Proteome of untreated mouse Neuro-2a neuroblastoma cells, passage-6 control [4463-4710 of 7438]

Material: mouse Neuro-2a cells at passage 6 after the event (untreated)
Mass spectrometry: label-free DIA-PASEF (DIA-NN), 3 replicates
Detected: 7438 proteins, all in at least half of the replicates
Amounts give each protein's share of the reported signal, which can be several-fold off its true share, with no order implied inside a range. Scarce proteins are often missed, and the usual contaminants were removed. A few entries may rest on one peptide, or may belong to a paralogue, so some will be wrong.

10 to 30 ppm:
Abraxas1 BRCA1-A complex subunit Abraxas 1 [Q8BPZ8]
Ace Angiotensin-converting enzyme [P09470]
Acot8 Acyl-coenzyme A thioesterase 8 [P58137]
Acp2 Lysosomal acid phosphatase [P24638]
Acsf3 Malonate--CoA ligase ACSF3, mitochondrial [Q3URE1]
Actr3b Actin-related protein 3B [Q641P0]
Actr8 Actin-related protein 8 [Q8R2S9]
Acyp1 Acylphosphatase-1 [P56376]
Adarb1 Double-stranded RNA-specific editase 1 [Q91ZS8]
Adissp Adipose-secreted signaling protein [Q9D1K7]
Ahcyl2 Putative adenosylhomocysteinase 3 [Q68FL4]
Alkbh3 Alpha-ketoglutarate-dependent dioxygenase alkB homolog 3 [Q8K1E6]
Ankrd50 Ankyrin repeat domain 50 [A6H6J9]
Ankrd54 Ankyrin repeat domain-containing protein 54 [Q91WK7]
Ano6 Anoctamin-6 [Q6P9J9]
Arid4a AT-rich interactive domain-containing protein 4A [F8VPQ2]
Atp2c1 Calcium-transporting ATPase type 2C member 1 [Q80XR2]
Atp6v0a2 V-type proton ATPase 116 kDa subunit a 2 [P15920]
Atp8a1 Phospholipid-transporting ATPase IA [P70704]
Atpaf1 ATP synthase mitochondrial F1 complex assembly factor 1 [Q811I0]
B3galt6 Beta-1,3-galactosyltransferase 6 [Q91Z92]
Bap1 Ubiquitin carboxyl-terminal hydrolase BAP1 [Q99PU7]
Bbx HMG box transcription factor BBX [Q8VBW5]
Bclaf1 Bcl-2-associated transcription factor 1 [F8WI22]
Becn1 Beclin-1 [O88597]
Bid BH3-interacting domain death agonist [P70444]
Bltp1 Bridge-like lipid transfer protein family member 1 [A2AAE1]
Brcc3 Lys-63-specific deubiquitinase BRCC36 [P46737]
C1ql1 C1q-related factor [O88992]
Cacfd1 Calcium channel flower homolog [Q8BG21]
Cbfb Core-binding factor subunit beta [Q08024]
Cc2d1a Coiled-coil and C2 domain-containing protein 1A [Q8K1A6]
Ccdc174 Coiled-coil domain-containing protein 174 [Q3U155]
Ccdc50 Coiled-coil domain-containing protein 50 [Q810U5]
Ccna2 Cyclin-A2 [P51943]
Ccpg1 Cell cycle progression protein 1 [Q640L3]
Cenph Centromere protein H [Q9QYM8]
Cenpp Centromere protein P [Q9CZ92]
Cert1 Ceramide transfer protein [Q9EQG9]
Chd2 Chromodomain-helicase-DNA-binding protein 2 [E9PZM4]
Chn2 Chimaerin [Q3V2R3]
Cip2a Protein CIP2A [Q8BWY9]
Clip3 CAP-Gly domain-containing linker protein 3 [B9EHT4]
Cntnap1 Contactin-associated protein 1 [O54991]
Cog1 Conserved oligomeric Golgi complex subunit 1 [Q9Z160]
Cog5 Conserved oligomeric Golgi complex subunit 5 [Q8C0L8]
Coq8b Atypical kinase COQ8B, mitochondrial [Q566J8]
D17h6s53e Uncharacterized protein C6orf47 homolog [Q9Z1R4]
Dcaf1 DDB1- and CUL4-associated factor 1 [Q80TR8]
Ddhd1 Phospholipase DDHD1 [F8WHP5]
Ddhd2 Triacylglycerol hydrolase DDHD2 [Q80Y98]
Dmac2l ATP synthase subunit s, mitochondrial [Q9CRA7]
Dpp9 Dipeptidyl peptidase 9 [Q8BVG4]
DSCC1 Sister chromatid cohesion protein DCC1 [Q14AI0]
Dtnb Dystrobrevin beta [O70585]
Dvl3/Dvl1 Segment polarity protein dishevelled homolog DVL-3 [Q61062]
E2f3 Transcription factor E2F3 [O35261]
Eif2ak2 Interferon-induced, double-stranded RNA-activated protein kinase [Q03963]
Eif4e2 Eukaryotic translation initiation factor 4E type 2 [Q8BMB3]
Enkd1 Enkurin domain-containing protein 1 [Q7TSV9]
Eogt EGF domain-specific O-linked N-acetylglucosamine transferase [Q8BYW9]
Exoc3 Exocyst complex component 3 [Q6KAR6]
Exoc8 Exocyst complex component 8 [Q6PGF7]
Fbxo25 F-box only protein 25 [Q9D2Y6]
Fiz1 Flt3-interacting zinc finger protein 1 [Q9WTJ4]
Fmnl3 Formin-like protein 3 [Q6ZPF4]
Fntb Protein farnesyltransferase subunit beta [Q8K2I1]
Fuca1 Tissue alpha-L-fucosidase [Q99LJ1]
Furin Furin [P23188]
Gcat 2-amino-3-ketobutyrate coenzyme A ligase, mitochondrial [O88986]
Gfer FAD-linked sulfhydryl oxidase ALR [P56213]
Gga2 ADP-ribosylation factor-binding protein GGA2 [Q6P5E6]
Gla Alpha-galactosidase A [P51569]
Gmpr GMP reductase 1 [Q9DCZ1]
Golt1b Vesicle transport protein GOT1B [Q9CR60]
Gprasp2 G-protein coupled receptor-associated sorting protein 2 [Q8BUY8]
Gstm2 Glutathione S-transferase Mu 2 [P15626]
Haus7 HAUS augmin-like complex subunit 7 [Q8BKT8]
Hdac3 Histone deacetylase 3 [O88895]
Helz Probable helicase with zinc finger domain [Q6DFV5]
Hgsnat Heparan-alpha-glucosaminide N-acetyltransferase [Q3UDW8]
Hmgcs1 Hydroxymethylglutaryl-CoA synthase, cytoplasmic [Q8JZK9]
Hmgxb4 HMG box domain-containing 4 [Q80Y32]
Hoxc10 Homeobox protein Hox-C10 [P31257]
Hs1bp3 HCLS1-binding protein 3 [Q3TC93]
Ift81 Intraflagellar transport protein 81 homolog [O35594]
Ilvbl 2-hydroxyacyl-CoA lyase 2 [Q8BU33]
Insm1 Insulinoma-associated protein 1 [Q63ZV0]
Ints4 Integrator complex subunit 4 [Q8CIM8]
Itga5 Integrin alpha-5 [P11688]
Itgb3bp Centromere protein R [Q9CQ82]
Itprid2 Protein ITPRID2 [Q922B9]
Kat5 Histone acetyltransferase KAT5 [Q8CHK4]
Krtcap2 Dolichyl-diphosphooligosaccharide--protein glycosyltransferase subunit KCP2 [Q5RL79]
Kti12 Protein KTI12 homolog [Q9D1R2]
Lama5 Laminin subunit alpha-5 [Q61001]
Lcor Ligand-dependent corepressor [A0A571BE94]
Leng1 Leukocyte receptor cluster member 1 homolog [Q9DB98]
Lin37 Protein lin-37 homolog [Q9D8N6]
Lin52 Protein lin-52 homolog [Q8CD94]
Man2b1 Lysosomal alpha-mannosidase [O09159]
Med10 Mediator of RNA polymerase II transcription subunit 10 [Q9CXU0]
Med18 Mediator of RNA polymerase II transcription subunit 18 [Q9CZ82]
Med28 Mediator of RNA polymerase II transcription subunit 28 [Q920D3]
Mfn1 Mitofusin-1 [Q811U4]
Mgat2 Alpha-1,6-mannosyl-glycoprotein 2-beta-N-acetylglucosaminyltransferase [Q921V5]
Mical2 [F-actin]-monooxygenase MICAL2 [Q8BML1]
Micu2 Calcium uptake protein 2, mitochondrial [Q8CD10]
Mier3 Mesoderm induction early response protein 3 [Q3UHF3]
Mink1 Misshapen-like kinase 1 [Q9JM52]
Mis12 Protein MIS12 homolog [Q9CY25]
Mllt1 Btk-PH-domain binding protein [Q9ERL0]
Msl1 Male-specific lethal 1 homolog [Q6PDM1]
Mtrr Methionine synthase reductase [Q8C1A3]
Mtx3 Metaxin [D3YTP3]
Mvb12a Multivesicular body subunit 12A [Q78HU3]
Naa10 N-terminal amino-acid N(alpha)-acetyltransferase NatA [Q3V4D5]
Nabp2 SOSS complex subunit B1 [Q8R2Y9]
Nbn Nibrin [Q9R207]
Nck2 Cytoplasmic protein NCK2 [O55033]
Ncoa2 Nuclear receptor coactivator 2 [Q61026]
Nedd1 Protein NEDD1 [P33215]
Nepro Nucleolus and neural progenitor protein [Q8R2U2]
Nit1 Deaminated glutathione amidase [Q8VDK1]
Nmd3 60S ribosomal export protein NMD3 [Q99L48]
Nme6 Nucleoside diphosphate kinase 6 [O88425]
Nmnat1 Nicotinamide/nicotinic acid mononucleotide adenylyltransferase 1 [Q9EPA7]
Nrbf2 Nuclear receptor-binding factor 2 [Q8VCQ3]
Nrp2 Neuropilin-2 [O35375]
Nsun4 5-cytosine rRNA methyltransferase NSUN4 [Q9CZ57]
Nuf2 Kinetochore protein Nuf2 [Q99P69]
Nufip1 FMR1-interacting protein NUFIP1 [Q9QXX8]
Oga Protein O-GlcNAcase [Q9EQQ9]
Osbpl7 Oxysterol-binding protein [A2A716]
Paat ATPase PAAT [Q9D2Q3]
Pak4/Pak5 Serine/threonine-protein kinase PAK 4 [Q8BTW9]
Pam Peptidyl-glycine alpha-amidating monooxygenase [P97467]
Parvb Beta-parvin [Q9ES46]
Pex10 Peroxisome biogenesis factor 10 [B1AUE5]
Pik3c2a Phosphatidylinositol 4-phosphate 3-kinase C2 domain-containing subunit alpha [Q61194]
Plekho2 Pleckstrin homology domain-containing family O member 2 [Q8K124]
Plxna4 Plexin-A4 [Q80UG2]
Pnisr Arginine/serine-rich protein PNISR [A2AJT4]
Polr1h DNA-directed RNA polymerase I subunit RPA12 [Q791N7]
Polr3d DNA-directed RNA polymerase III subunit RPC4 [Q91WD1]
Polr3f DNA-directed RNA polymerase III subunit RPC6 [Q921X6]
Polr3g DNA-directed RNA polymerase III subunit RPC7 [Q6NXY9]
Pomp Proteasome maturation protein [Q9CQT5]
Ppil2 RING-type E3 ubiquitin-protein ligase PPIL2 [Q9D787]
Ppp1r21 Protein phosphatase 1 regulatory subunit 21 [Q3TDD9]
Ppp1r9a Protein phosphatase 1, regulatory subunit 9A [Q3UXW4]
Ppt1 Palmitoyl-protein thioesterase 1 [O88531]
Ppt2 Lysosomal thioesterase PPT2 [O35448]
Prelid3b PRELI domain containing protein 3B [Q9CYY7]
Prr12 Proline-rich protein 12 [E9PYL2]
Prrc2b Protein PRRC2B [F8WHT3]
Psme4 Proteasome activator complex subunit 4 [Q5SSW2]
Ptdss2 Phosphatidylserine synthase 2 [Q9Z1X2]
Ptprd Receptor-type tyrosine-protein phosphatase delta [Q64487]
Q8C3W1 Uncharacterized protein C1orf198 homolog
R3hdm4 R3H domain-containing protein 4 [Q4VBF2]
Rab2b Ras-related protein Rab-2B [P59279]
Rabep2 Rab GTPase-binding effector protein 2 [Q91WG2]
Rabggtb Geranylgeranyl transferase type-2 subunit beta [P53612]
Ranbp10 Ran-binding protein 10 [Q6VN19]
Raph1 Ras association (RalGDS/AF-6) and pleckstrin homology domains 1 [F2Z3U3]
Rbl2 Retinoblastoma-like protein 2 [Q64700]
Rbm45 RNA-binding protein 45 [Q8BHN5]
Rere Arginine-glutamic acid dipeptide repeats protein [Q80TZ9]
Rfx1/Rfx3/Rfx2 MHC class II regulatory factor RFX1 [P48377]
Rictor Rapamycin-insensitive companion of mTOR [Q6QI06]
Riok2 Serine/threonine-protein kinase RIO2 [Q9CQS5]
Rnf11 RING finger protein 11 [Q9QYK7]
Rp2 Protein XRP2 [Q9EPK2]
Rpp40 Ribonuclease P protein subunit p40 [Q8R1F9]
Rprd1a Regulation of nuclear pre-mRNA domain-containing protein 1A [Q8VDS4]
RtcA RNA 3'-terminal phosphate cyclase [Q9D7H3]
Rtf2 Replication termination factor 2 [Q99K95]
Sall2 Sal-like protein 2 [Q9QX96]
Sec61a2 Protein transport protein Sec61 subunit alpha isoform 2 [Q9JLR1]
Sema4b Semaphorin-4B [Q62179]
Sema4c Semaphorin-4C [Q64151]
Serhl Serine hydrolase-like protein [Q9EPB5]
Sez6l2 Seizure 6-like protein 2 [Q4V9Z5]
Sfmbt2 Scm-like with four MBT domains protein 2 [Q5DTW2]
Sgce Epsilon-sarcoglycan [F8WGM3]
Sh2b1 SH2B adapter protein 1 [Q91ZM2]
Shcbp1 SHC SH2 domain-binding protein 1 [Q9Z179]
Slbp Histone RNA hairpin-binding protein [P97440]
Slc10a4 Sodium/bile acid cotransporter 4 [Q3UEZ8]
Slc25a32 Solute carrier family 25 member 32 [Q8BMG8]
Slc29a2 Equilibrative nucleoside transporter 2 [Q61672]
Slc2a6 Solute carrier family 2, facilitated glucose transporter member 6 [Q3UDF0]
Slc44a2 Choline transporter-like protein 2 [Q8BY89]
Slc4a7 Sodium bicarbonate cotransporter 3 [Q8BTY2]
Slc9a1 Sodium/hydrogen exchanger 1 [Q61165]
Sort1 Sortilin [Q6PHU5]
Sqstm1 Sequestosome-1 [Q64337]
Srpk2 SRSF protein kinase 2 [O54781]
Stx11 Syntaxin-11 [Q9D3G5]
Suds3 Sin3 histone deacetylase corepressor complex component SDS3 [Q8BR65]
Supt7l STAGA complex 65 subunit gamma [Q9CZV5]
Surf2 Surfeit locus protein 2 [P09926]
Sv2a Synaptic vesicle glycoprotein 2A [Q9JIS5]
Syt4 Synaptotagmin-4 [P40749]
Tacc3 Transforming acidic coiled-coil-containing protein 3 [Q9JJ11]
Taok2 Serine/threonine-protein kinase TAO2 [Q6ZQ29]
Tax1bp1 Tax1-binding protein 1 homolog [Q3UKC1]
Tcf3 Transcription factor E2-alpha [P15806]
Tdrd3 Tudor domain-containing protein 3 [Q91W18]
Terf1 Telomeric repeat-binding factor 1 [P70371]
Tigar Fructose-2,6-bisphosphatase TIGAR [Q8BZA9]
Tmem126b Complex I assembly factor TMEM126B, mitochondrial [Q9D1R1]
Tpgs1 Tubulin polyglutamylase complex subunit 1 [Q99MS8]
Trim35 E3 ubiquitin-protein ligase TRIM35 [Q8C006]
Trmt1l tRNA (guanine(27)-N(2))-dimethyltransferase [A2RSY6]
Trmu Mitochondrial tRNA-specific 2-thiouridylase 1 [Q9DAT5]
Ttc39b Tetratricopeptide repeat protein 39B [Q8BYY4]
Tut4 Terminal uridylyltransferase 4 [B2RX14]
Tvp23b Golgi apparatus membrane protein TVP23 homolog B [Q9D8T4]
Tyw3 tRNA wybutosine-synthesizing protein 3 homolog [Q8BSA9]
Uba5 Ubiquitin-like modifier-activating enzyme 5 [Q8VE47]
Ube2b Ubiquitin-conjugating enzyme E2 B [P63147]
Ube2h Ubiquitin-conjugating enzyme E2 H [P62257]
Ubr5 E3 ubiquitin-protein ligase UBR5 [Q80TP3]
Ush1c Harmonin [Q9ES64]
Usp42 Ubiquitin carboxyl-terminal hydrolase 42 [B2RQC2]
Vps35l VPS35 endosomal protein-sorting factor-like [Q8BWQ6]
Vps4a Vacuolar protein sorting-associated protein 4A [Q8VEJ9]
Vps51 Vacuolar protein sorting-associated protein 51 homolog [Q3UVL4]
Wbp4 WW domain-binding protein 4 [Q61048]
Wdr47 WD repeat-containing protein 47 [Q8CGF6]
Xpc DNA repair protein complementing XP-C cells homolog [P51612]
Xpo7 Exportin-7 [Q9EPK7]
Yju2b Probable splicing factor YJU2B [Q9D516]
Zbtb40 Zinc finger and BTB domain-containing 40 [Q6PCS8]
Zcchc10 Zinc finger CCHC domain-containing protein 10 [Q9CX48]
Zfyve19 Abscission/NoCut checkpoint regulator [Q9DAZ9]
Zfyve27 Protrudin [Q3TXX3]
Znf24 Zinc finger protein 24 [Q91VN1]
Znf330 Zinc finger protein 330 [Q922H9]
Znf346 Zinc finger protein 346 [Q9R0B7]
Znf513 Zinc finger protein 513 [Q6PD29]
Znf532 Zinc finger protein 532 [Q6NXK2]
Znf598 E3 ubiquitin-protein ligase ZNF598 [Q80YR4]
Znf654 Zinc finger protein 654 [Q9DAU9]
Znf800 Zinc finger protein 800 [Q0VEE6]
Znrd2 Protein ZNRD2 [P56873]